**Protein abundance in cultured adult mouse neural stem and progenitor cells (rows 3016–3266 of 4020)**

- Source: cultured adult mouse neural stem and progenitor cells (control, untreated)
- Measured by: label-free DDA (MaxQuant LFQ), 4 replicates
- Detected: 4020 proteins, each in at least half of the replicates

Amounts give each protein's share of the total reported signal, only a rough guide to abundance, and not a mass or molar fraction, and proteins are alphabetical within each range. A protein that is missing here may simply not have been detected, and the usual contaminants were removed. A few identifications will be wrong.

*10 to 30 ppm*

| symbol | accession | protein name |
| --- | --- | --- |
| Abcd1 | P48410 | ATP-binding cassette sub-family D member 1 |
| Abcg2 | Q7TMS5 | Broad substrate specificity ATP-binding cassette transporter ABCG2 |
| Abitram | Q80ZQ9 | Protein Abitram |
| Adam9 | Q61072 | Disintegrin and metalloproteinase domain-containing protein 9 |
| Adhfe1 | Q8R0N6 | Hydroxyacid-oxoacid transhydrogenase, mitochondrial |
| Adi1 | Q99JT9 | Acireductone dioxygenase |
| Akap1 | O08715 | A-kinase anchor protein 1, mitochondrial |
| Akt1s1 | Q9D1F4 | Proline-rich AKT1 substrate 1 |
| Amdhd2 | Q8JZV7 | N-acetylglucosamine-6-phosphate deacetylase |
| Amfr | Q9R049 | E3 ubiquitin-protein ligase AMFR |
| Anxa4 | P97429 | Annexin A4 |
| Anxa7 | Q07076 | Annexin A7 |
| Arap1 | Q4LDD4 | Arf-GAP with Rho-GAP domain, ANK repeat and PH domain-containing protein 1 |
| Arhgap18 | Q8K0Q5 | Rho GTPase-activating protein 18 |
| Atf7ip | Q7TT18 | Activating transcription factor 7-interacting protein 1 |
| Atp1a3 | Q6PIC6 | Sodium/potassium-transporting ATPase subunit alpha-3 |
| Atpaf2 | Q91YY4 | ATP synthase mitochondrial F1 complex assembly factor 2 |
| Aup1 | P70295 | Lipid droplet-regulating VLDL assembly factor AUP1 |
| Babam2 | Q8K3W0 | BRISC and BRCA1-A complex member 2 |
| Bag2 | Q91YN9 | BAG family molecular chaperone regulator 2 |
| Bag5 | Q8CI32 | BAG family molecular chaperone regulator 5 |
| Bak1 | O08734 | Bcl-2 homologous antagonist/killer |
| Bola3 | Q8CEI1 | BolA-like protein 3 |
| Cbx8 | Q9QXV1 | Chromobox protein homolog 8 |
| Ccdc25 | Q78PG9 | Coiled-coil domain-containing protein 25 |
| Ccdc93 | Q7TQK5 | Coiled-coil domain-containing protein 93 |
| Ccnt1 | Q9QWV9 | Cyclin-T1 |
| Cdc26 | Q99JP4 | Anaphase-promoting complex subunit CDC26 |
| Cebpz | P53569 | CCAAT/enhancer-binding protein zeta |
| Chchd1 | Q9CQA6 | Small ribosomal subunit protein mS37 |
| Chm | Q9QXG2 | Rab proteins geranylgeranyltransferase component A 1 |
| Chst11 | Q9JME2 | Carbohydrate sulfotransferase 11 |
| Cmss1 | Q9CZT6 | Protein CMSS1 |
| Cnot10 | Q8BH15 | CCR4-NOT transcription complex subunit 10 |
| Coq6 | Q8R1S0 | Ubiquinone biosynthesis monooxygenase COQ6, mitochondrial |
| Creg1 | O88668 | Protein CREG1 |
| Crnkl1 | P63154 | Crooked neck-like protein 1 |
| Csnk1a1 | Q8BK63 | Casein kinase I isoform alpha |
| Ctdp1 | Q7TSG2 | RNA polymerase II subunit A C-terminal domain phosphatase |
| Ctdspl2 | Q8BG15 | CTD small phosphatase-like protein 2 |
| Cuta | Q9CQ89 | Protein CutA |
| Dap | Q91XC8 | Death-associated protein 1 |
| Dck | P43346 | Deoxycytidine kinase |
| Dclk2 | Q6PGN3 | Serine/threonine-protein kinase DCLK2 |
| Dctpp1 | Q9QY93 | dCTP pyrophosphatase 1 |
| Dcun1d1 | Q9QZ73 | DCN1-like protein 1 |
| Dennd5a | Q6PAL8 | DENN domain-containing protein 5A |
| Diaph2 | O70566 | Protein diaphanous homolog 2 |
| Dip2b | Q3UH60 | Disco-interacting protein 2 homolog B |
| Dis3l2 | Q8CI75 | DIS3-like exonuclease 2 |
| Dmap1 | Q9JI44 | DNA methyltransferase 1-associated protein 1 |
| Dnajc24 | Q91ZF0 | DnaJ homolog subfamily C member 24 |
| Echdc1 | Q9D9V3 | Ethylmalonyl-CoA decarboxylase |
| Eed | Q921E6 | Polycomb protein EED |
| Eef2k | O08796 | Eukaryotic elongation factor 2 kinase |
| Efl1 | Q8C0D5 | Elongation factor-like GTPase 1 |
| Eloa | Q8CB77 | Elongin-A |
| Elp5 | Q99L85 | Elongator complex protein 5 |
| Emc4 | Q9CZX9 | ER membrane protein complex subunit 4 |
| Emg1 | O35130 | Ribosomal RNA small subunit methyltransferase NEP1 |
| Endod1 | Q8C522 | Endonuclease domain-containing 1 protein |
| Ensa | P60840 | Alpha-endosulfine |
| Entpd5 | Q9WUZ9 | Ectonucleoside triphosphate diphosphohydrolase 5 |
| Erc1 | Q99MI1 | ELKS/Rab6-interacting/CAST family member 1 |
| Ergic3 | Q9CQE7 | Endoplasmic reticulum-Golgi intermediate compartment protein 3 |
| Exoc8 | Q6PGF7 | Exocyst complex component 8 |
| Fam76b | Q80XP8 | Protein FAM76B |
| Galnt7 | Q80VA0 | N-acetylgalactosaminyltransferase 7 |
| Gap43 | P06837 | Neuromodulin |
| Gatd1 | Q8BFQ8 | Glutamine amidotransferase-like class 1 domain-containing protein 1 |
| Gde1 | Q9JL56 | Glycerophosphodiester phosphodiesterase 1 |
| Gfm2 | Q8R2Q4 | Ribosome-releasing factor 2, mitochondrial |
| Gga1 | Q8R0H9 | ADP-ribosylation factor-binding protein GGA1 |
| Gipc1 | Q9Z0G0 | PDZ domain-containing protein GIPC1 |
| Gmpr | Q9DCZ1 | GMP reductase 1 |
| Gnl3l | Q6PGG6 | Guanine nucleotide-binding protein-like 3-like protein |
| Golga4 | Q91VW5 | Golgin subfamily A member 4 |
| Gpkow | Q56A08 | G-patch domain and KOW motifs-containing protein |
| Gsk3a | Q2NL51 | Glycogen synthase kinase-3 alpha |
| Gss | P51855 | Glutathione synthetase |
| Guk1 | Q64520 | Guanylate kinase |
| H3-3a/H3-5 | P84244 | Histone H3.3 |
| Hdhd5 | Q91WM2 | Haloacid dehalogenase-like hydrolase domain-containing 5 |
| Hectd1 | Q69ZR2 | E3 ubiquitin-protein ligase HECTD1 |
| Hells | Q60848 | Lymphocyte-specific helicase |
| Hspa1a/Hspa1b | Q61696 | Heat shock 70 kDa protein 1A |
| Iap | P03975 | IgE-binding protein |
| Inip | Q3TXT3 | SOSS complex subunit C |
| Iscu | Q9D7P6 | Iron-sulfur cluster assembly enzyme ISCU |
| Isy1 | Q69ZQ2 | Pre-mRNA-splicing factor ISY1 homolog |
| Ivns1abp | Q920Q8 | Influenza virus NS1A-binding protein homolog |
| Jagn1 | Q5XKN4 | Protein jagunal homolog 1 |
| Jmjd1c | Q69ZK6 | Probable JmjC domain-containing histone demethylation protein 2C |
| Kdm5c | P41230 | Lysine-specific demethylase 5C |
| Kif22 | Q3V300 | Kinesin-like protein KIF22 |
| Klc4 | Q9DBS5 | Kinesin light chain 4 |
| Kyat3 | Q71RI9 | Kynurenine--oxoglutarate transaminase 3 |
| Las1l | A2BE28 | Ribosomal biogenesis protein LAS1L |
| Lemd2 | Q6DVA0 | LEM domain-containing protein 2 |
| Lias | Q99M04 | Lipoyl synthase, mitochondrial |
| Limch1 | Q3UH68 | LIM and calponin homology domains-containing protein 1 |
| Lipa | Q9Z0M5 | Lysosomal acid lipase/cholesteryl ester hydrolase |
| Lrch3 | Q8BVU0 | DISP complex protein LRCH3 |
| Lyrm4 | Q8K215 | LYR motif-containing protein 4 |
| Man2b2 | O54782 | Epididymis-specific alpha-mannosidase |
| Med1 | Q925J9 | Mediator of RNA polymerase II transcription subunit 1 |
| Mfn1 | Q811U4 | Mitofusin-1 |
| Minpp1 | Q9Z2L6 | Multiple inositol polyphosphate phosphatase 1 |
| Mlf2 | Q99KX1 | Myeloid leukemia factor 2 |
| Mon2 | Q80TL7 | Protein MON2 homolog |
| Morc2a | Q69ZX6 | ATPase MORC2A |
| Mphosph10 | Q810V0 | U3 small nucleolar ribonucleoprotein protein MPP10 |
| Mri1 | Q9CQT1 | Methylthioribose-1-phosphate isomerase |
| Mrpl16 | Q99N93 | Large ribosomal subunit protein uL16m |
| Mrpl54 | Q9CPW3 | Large ribosomal subunit protein mL54 |
| Mrpl57 | Q9CQF8 | Large ribosomal subunit protein mL63 |
| Mrps16 | Q9CPX7 | Small ribosomal subunit protein bS16m |
| Mtmr2 | Q9Z2D1 | Phosphatidylinositol-3,5-bisphosphate 3-phosphatase MTMR2 |
| Mvd | Q99JF5 | Diphosphomevalonate decarboxylase |
| Myh11 | O08638 | Myosin-11 |
| Myo9b | Q9QY06 | Unconventional myosin-IXb |
| Ndufb6 | Q3UIU2 | NADH dehydrogenase [ubiquinone] 1 beta subcomplex subunit 6 |
| Nelfe | P19426 | Negative elongation factor E |
| Nfya | P23708 | Nuclear transcription factor Y subunit alpha |
| Nle1 | Q8VEJ4 | Notchless protein homolog 1 |
| Nob1 | Q8BW10 | RNA-binding protein NOB1 |
| Noc4l | Q8BHY2 | Nucleolar complex protein 4 homolog |
| Nol11 | Q8BJW5 | Nucleolar protein 11 |
| Nr2f1 | Q60632 | COUP transcription factor 1 |
| Nrf1 | Q9WU00 | Nuclear respiratory factor 1 |
| Nudcd1 | Q6PIP5 | NudC domain-containing protein 1 |
| Nudt19 | P11930 | Acyl-coenzyme A diphosphatase NUDT19 |
| Odr4 | Q4PJX1 | Protein odr-4 homolog |
| Orc2 | Q60862 | Origin recognition complex subunit 2 |
| Orc4 | O88708 | Origin recognition complex subunit 4 |
| Otud6b | Q8K2H2 | Deubiquitinase OTUD6B |
| P33monox | Q9DBN4 | Putative monooxygenase p33MONOX |
| Pcid2 | Q8BFV2 | PCI domain-containing protein 2 |
| Pdcl3 | Q8BVF2 | Phosducin-like protein 3 |
| Pdzd8 | B9EJ80 | PDZ domain-containing protein 8 |
| Pelo | Q80X73 | Protein pelota homolog |
| Phka1 | P18826 | Phosphorylase b kinase regulatory subunit alpha, skeletal muscle isoform |
| Phldb1 | Q6PDH0 | Pleckstrin homology-like domain family B member 1 |
| Pigt | Q8BXQ2 | GPI-anchor transamidase component PIGT |
| Pih1d1 | Q9CQJ2 | PIH1 domain-containing protein 1 |
| Plxnb1 | Q8CJH3 | Plexin-B1 |
| Pmvk | Q9D1G2 | Phosphomevalonate kinase |
| Poglut3 | G5E897 | Protein O-glucosyltransferase 3 |
| Pold3 | Q9EQ28 | DNA polymerase delta subunit 3 |
| Polr2l | P62876 | DNA-directed RNA polymerases I, II, and III subunit RPABC5 |
| Pom121 | Q8K3Z9 | Nuclear envelope pore membrane protein POM 121 |
| Ppil3 | Q9D6L8 | Peptidyl-prolyl cis-trans isomerase-like 3 |
| Ppm1b | P36993 | Protein phosphatase 1B |
| Ppp1r2 | Q9DCL8 | Protein phosphatase inhibitor 2 |
| Ppp2r5e | Q61151 | Serine/threonine-protein phosphatase 2A 56 kDa regulatory subunit epsilon isoform |
| Ppp3cb | P48453 | Serine/threonine-protein phosphatase 2B catalytic subunit beta isoform |
| Prim2 | P33610 | DNA primase large subunit |
| Psmd10 | Q9Z2X2 | 26S proteasome non-ATPase regulatory subunit 10 |
| Psmg4 | P0C7N9 | Proteasome assembly chaperone 4 |
| Ptpn9 | O35239 | Tyrosine-protein phosphatase non-receptor type 9 |
| Pus10 | Q9D3U0 | tRNA pseudouridine synthase Pus10 |
| Rabl6 | Q5U3K5 | Rab-like protein 6 |
| Rbm27 | Q5SFM8 | RNA-binding protein 27 |
| Rbm33 | Q9CXK9 | RNA-binding protein 33 |
| Rbm42 | Q91V81 | RNA-binding protein 42 |
| Rbm45 | Q8BHN5 | RNA-binding protein 45 |
| Rbm5 | Q91YE7 | RNA-binding protein 5 |
| Rcor1 | Q8CFE3 | REST corepressor 1 |
| Relch | Q148V7 | RAB11-binding protein RELCH |
| Reps1 | O54916 | RalBP1-associated Eps domain-containing protein 1 |
| Ripk1 | Q60855 | Receptor-interacting serine/threonine-protein kinase 1 |
| Rmdn3 | Q3UJU9 | Regulator of microtubule dynamics protein 3 |
| Rngtt | O55236 | mRNA-capping enzyme |
| Romo1 | P60603 | Reactive oxygen species modulator 1 |
| Rprd1a | Q8VDS4 | Regulation of nuclear pre-mRNA domain-containing protein 1A |
| Rras | P10833 | Ras-related protein R-Ras |
| Rrp1b | Q91YK2 | Ribosomal RNA processing protein 1 homolog B |
| Rtf1 | A2AQ19 | RNA polymerase-associated protein RTF1 homolog |
| Rtn4ip1 | Q924D0 | NAD(P)H oxidoreductase RTN4IP1, mitochondrial |
| Rufy3 | Q9D394 | Protein RUFY3 |
| Saal1 | Q9D2C2 | Protein SAAL1 |
| Sap30bp | Q02614 | SAP30-binding protein |
| Scrn2 | Q8VCA8 | Secernin-2 |
| Scyl1 | Q9EQC5 | N-terminal kinase-like protein |
| Sec24a | Q3U2P1 | Protein transport protein Sec24A |
| Selenom | Q8VHC3 | Selenoprotein M |
| Serf2/Serf1 | P84102 | Small EDRK-rich factor 2 |
| Sipa1l2 | Q80TE4 | Signal-induced proliferation-associated 1-like protein 2 |
| Slc25a20 | Q9Z2Z6 | Mitochondrial carnitine/acylcarnitine carrier protein |
| Smarca2 | Q6DIC0 | SWI/SNF-related matrix-associated actin-dependent regulator of chromatin subfamily A member 2 |
| Smarcad1 | Q04692 | SWI/SNF-related matrix-associated actin-dependent regulator of chromatin subfamily A containing DEAD/H box 1 |
| Smc5 | Q8CG46 | Structural maintenance of chromosomes protein 5 |
| Snx4 | Q91YJ2 | Sorting nexin-4 |
| Sox6 | P40645 | Transcription factor SOX-6 |
| Spag7 | Q7TNE3 | Sperm-associated antigen 7 |
| Sqor | Q9R112 | Sulfide:quinone oxidoreductase, mitochondrial |
| Ssu72 | Q9CY97 | RNA polymerase II subunit A C-terminal domain phosphatase SSU72 |
| Stat1 | P42225 | Signal transducer and activator of transcription 1 |
| Stk4 | Q9JI11 | Serine/threonine-protein kinase 4 |
| Stxbp3 | Q60770 | Syntaxin-binding protein 3 |
| Surf4 | Q64310 | Surfeit locus protein 4 |
| Surf6 | P70279 | Surfeit locus protein 6 |
| Syf2 | Q9D198 | Pre-mRNA-splicing factor SYF2 |
| Taf10 | Q8K0H5 | Transcription initiation factor TFIID subunit 10 |
| Tax1bp3 | Q9DBG9 | Tax1-binding protein 3 |
| Tbc1d17 | Q8BYH7 | TBC1 domain family member 17 |
| Tcf4 | Q60722 | Transcription factor 4 |
| Tfip11 | Q9ERA6 | Tuftelin-interacting protein 11 |
| Thyn1 | Q91YJ3 | Thymocyte nuclear protein 1 |
| Tigar | Q8BZA9 | Fructose-2,6-bisphosphatase TIGAR |
| Timm17b | Q9Z0V7 | Mitochondrial import inner membrane translocase subunit Tim17-B |
| Tle5 | P63002 | TLE family member 5 |
| Tmem59 | Q9QY73 | Transmembrane protein 59 |
| Tmtc3 | Q8BRH0 | Protein O-mannosyl-transferase TMTC3 |
| Topbp1 | Q6ZQF0 | DNA topoisomerase 2-binding protein 1 |
| Tor1b | Q9ER41 | Torsin-1B |
| Tprkb | Q8QZZ7 | EKC/KEOPS complex subunit Tprkb |
| Trmt61a | Q80XC2 | tRNA (adenine(58)-N(1))-methyltransferase catalytic subunit TRMT61A |
| Tsg101 | Q61187 | Tumor susceptibility gene 101 protein |
| Tspan6 | O70401 | Tetraspanin-6 |
| Txndc9 | Q9CQ79 | Thioredoxin domain-containing protein 9 |
| Ube2c | Q9D1C1 | Ubiquitin-conjugating enzyme E2 C |
| Ublcp1 | Q8BGR9 | Ubiquitin-like domain-containing CTD phosphatase 1 |
| Ubqln4 | Q99NB8 | Ubiquilin-4 |
| Ubr1 | O70481 | E3 ubiquitin-protein ligase UBR1 |
| Ubr5 | Q80TP3 | E3 ubiquitin-protein ligase UBR5 |
| Ubr7 | Q8BU04 | Putative E3 ubiquitin-protein ligase UBR7 |
| Upp1 | P52624 | Uridine phosphorylase 1 |
| Usp8 | Q80U87 | Ubiquitin carboxyl-terminal hydrolase 8 |
| Utp14a | Q640M1 | U3 small nucleolar RNA-associated protein 14 homolog A |
| Utp20 | Q5XG71 | Small subunit processome component 20 homolog |
| Utp6 | Q8VCY6 | U3 small nucleolar RNA-associated protein 6 homolog |
| Uxs1 | Q91XL3 | UDP-glucuronic acid decarboxylase 1 |
| Vamp2 | P63044 | Vesicle-associated membrane protein 2 |
| Vars2 | Q3U2A8 | Valine--tRNA ligase, mitochondrial |
| Virma | A2AIV2 | Protein virilizer homolog |
| Vldlr | P98156 | Very low-density lipoprotein receptor |
| Vps11 | Q91W86 | Vacuolar protein sorting-associated protein 11 homolog |
| Vps13a | Q5H8C4 | Intermembrane lipid transfer protein VPS13A |
| Vps16 | Q920Q4 | Vacuolar protein sorting-associated protein 16 homolog |
| Vps72 | Q62481 | Vacuolar protein sorting-associated protein 72 homolog |
| Vti1a | O89116 | Vesicle transport through interaction with t-SNAREs homolog 1A |
| Wasl | Q91YD9 | Actin nucleation-promoting factor WASL |
| Wdhd1 | P59328 | WD repeat and HMG-box DNA-binding protein 1 |
| Wdr74 | Q8VCG3 | WD repeat-containing protein 74 |
| Wipi2 | Q80W47 | WD repeat domain phosphoinositide-interacting protein 2 |
| Xpo4 | Q9ESJ0 | Exportin-4 |
| Zc3hc1 | Q80YV2 | Zinc finger C3HC-type protein 1 |
| Zhx3 | Q8C0Q2 | Zinc fingers and homeoboxes protein 3 |
| Znf330 | Q922H9 | Zinc finger protein 330 |
| Znf428 | Q8C1M2 | Zinc finger protein 428 |